Elp5 (Elongator complex protein 5) in Mus musculus

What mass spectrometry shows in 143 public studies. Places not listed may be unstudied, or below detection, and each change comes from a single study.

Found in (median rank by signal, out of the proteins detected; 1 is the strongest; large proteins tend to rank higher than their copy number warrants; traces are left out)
- γδT17 cells: #760 of 6100 (1 study)
- activated CD4+ T cells: #2000 of 4800 (1 study)
- Ba/F3 cells: #2300 of 5700 (1 study)
- CLU177 cells: #2000 of 4100 (1 study)
- pancreatic cancer organoids: #2200 of 5100 (1 study)
- pancreatic cancer cells: #2700 of 7100 (1 study)
- KPK cells: #2000 of 3700 (1 study)
- pancreatic islets: #3100 of 8400 (3 studies, 3000 to 3400)
- embryonic cerebral cortex: #2800 of 6200 (2 studies, 2100 to 3400)
- primary myoblasts: #2800 of 6000 (1 study)
- astrocytes: #2900 of 6200 (1 study)
- neuroblastoma tumor: #3500 of 8200 (2 studies, 3400 to 3500)
- nucleus accumbens: #2800 of 5400 (1 study)
- KP-1 cells: #2400 of 3600 (1 study)
- B16-F10 cells: #3500 of 7400 (1 study)
- CD4+ T cells: #3500 of 7200 (4 studies, 3200 to 4400)
- immortalized bone marrow-derived macrophages: #3000 of 5100 (3 studies, 2600 to 3500)
- hippocampus: #3400 of 6600 (5 studies, 3100 to 5000)
- pluripotent stem cells: #3500 of 7000 (1 study)
- somites: #3700 of 7500 (1 study)
- cardiac outflow tract: #3400 of 6200 (1 study)
- C2C12 cells: #3700 of 7200 (1 study)
- NSC-34 cells: #3500 of 6300 (1 study)
- cortical neurons: #3500 of 6200 (2 studies, 3500 to 3600)
- soleus muscle: #3100 of 4800 (1 study)
- neocortex: #3300 of 5100 (1 study)
- embryonic fibroblasts: #3800 of 6900 (11 studies, middle half 3200 to 4000)
- spinal cord neural stem cells: #3400 of 5400 (1 study)
- mini-oocytes: #3600 of 6000 (1 study)
- CD8+ T cells: #3900 of 7100 (7 studies, 3300 to 4700)
- RAW264.7 cells: #3700 of 6200 (1 study)
- skin fibroblasts: #3400 of 5400 (1 study)
- Th2 cells: #4000 of 7200 (2 studies, 3400 to 4600)
- embryonic stem cells: #3700 of 6100 (11 studies, middle half 3200 to 4000)
- bone marrow-derived macrophages: #4000 of 7100 (2 studies, 3800 to 4200)
- anterior presomitic mesoderm: #4100 of 7500 (1 study)
- BMA3.1A7 cells: #3600 of 5500 (1 study)
- kidney glomerulus: #4500 of 8800 (1 study)
- hippocampal neurons: #4100 of 7300 (2 studies, 3700 to 4400)
- ML-1 cells: #4000 of 7000 (1 study)
- cerebral cortex: #4100 of 7000 (5 studies, 3700 to 4500)
- posterior presomitic mesoderm: #4200 of 7400 (1 study)
- brain: #4200 of 7200 (12 studies, middle half 2100 to 5000)
- cerebellum: #4000 of 6500 (2 studies, 3400 to 4600)
- MIN6 cells: #4500 of 8300 (1 study)
- MH22a cells: #4000 of 6300 (1 study)
- striatum: #4200 of 7200 (2 studies, 3400 to 5000)
- hepatoma cells: #4600 of 8600 (1 study)
- head: #3800 of 5800 (1 study)
- BV-2 cells: #3900 of 6200 (3 studies, 3300 to 4300)
- spleen: #4700 of 8600 (3 studies, 1700 to 4800)
- N9 microglia: #4000 of 6300 (1 study)
- activated B cells: #4400 of 7800 (2 studies, 3800 to 5100)
- hypothalamus: #4000 of 6300 (3 studies, 3700 to 4300)
- cortical astrocytes: #4100 of 6500 (1 study)
- liver: #4500 of 7500 (10 studies, middle half 3500 to 4900)
- E0771 cells: #4000 of 6000 (1 study)
- small cell lung cancer cells: #4000 of 5700 (1 study)
- muscle stem cells: #4400 of 6900 (1 study)
- gonadal white adipocytes: #4600 of 7600 (1 study)
- embryo head: #4600 of 7400 (1 study)
- NIH-3T3 cells: #4400 of 6800 (2 studies, 4300 to 4500)
- MutuDC cells: #4400 of 6400 (1 study)
- T cells: #4800 of 7400 (1 study)
- blood progenitor cells: #5000 of 8300 (1 study)
- fibroblasts: #5000 of 7900 (1 study)
- sciatic nerve: #4700 of 7100 (2 studies, 4500 to 4900)
- podocytes: #4800 of 7400 (1 study)
- B cells: #4800 of 7500 (1 study)
- dorsal root ganglion: #5300 of 8800 (2 studies, 5200 to 5400)
- spermatogonia: #4800 of 7300 (1 study)
- cytotoxic T cells: #4700 of 6800 (2 studies)
- colon epithelial cells: #5000 of 7700 (1 study)
- cultured microglia: #4900 of 7000 (1 study)
- primary neurons: #5600 of 9200 (1 study)
- intestine: #5300 of 8000 (1 study)
- thalamus: #5500 of 8800 (1 study)
- IMG microglial cells: #5500 of 8100 (1 study)
- kidney: #5600 of 8200 (3 studies, 3900 to 6500)

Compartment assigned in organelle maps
- cytoplasm: liver

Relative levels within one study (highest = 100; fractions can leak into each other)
- BV-2 cells 100, cultured microglia 46, microglia 9
- fractions of neural stem cells: cytosol 100, whole 67, nucleus 19

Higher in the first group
- LPS + IL-4 stimulation vs naive [primary B cells from mouse lymph nodes, activated in culture]: 5.6x (n=3)
- LPS and IL-4 (24 h) vs naive [CD19+ B cells sorted from lymph nodes of adult C57BL/6 mice]: 3.2x (n=3)
- 48 h vs 0 h [mouse embryonic stem cell-derived gastruloids]: 1.7x (n=3)
- 72 h vs 0 h [mouse embryonic stem cell-derived gastruloids]: 1.6x (n=3)
- 96 h vs 0 h [mouse embryonic stem cell-derived gastruloids]: 2.6x (n=3)
- 120 h vs 0 h [mouse embryonic stem cell-derived gastruloids]: 1.7x (n=3)
- hepatocyte-specific Atg7 knockout vs control [cytoplasmic fraction of livers from 3-month-old C57BL/6 mice]: 4.8x

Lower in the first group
- CYLD-deficient vs wild-type, day 3 of reprogramming [mouse embryonic fibroblasts and early iPSC colonies during reprogramming with Yamanaka factors]: 3.9x (n=3)
- CYLD-deficient vs wild-type, day 4 of reprogramming [mouse embryonic fibroblasts and early iPSC colonies during reprogramming with Yamanaka factors]: 2.6x (n=3)
- Pam3CSK4 priming then transfected Kdo2-lipid A vs untreated [immortalized bone-marrow-derived macrophages from mice]: 2.7x (n=3)

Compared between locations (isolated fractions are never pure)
- kidney vs brain [Mus musculus]: 1.7x lower (n=2)
- liver vs brain [Mus musculus]: 1.6x lower (n=2)
- nucleus vs whole cell input [mouse neural stem cells]: 3.5x lower (n=4)
- nucleus vs cytosol [mouse neural stem cells]: 5.4x lower (n=4)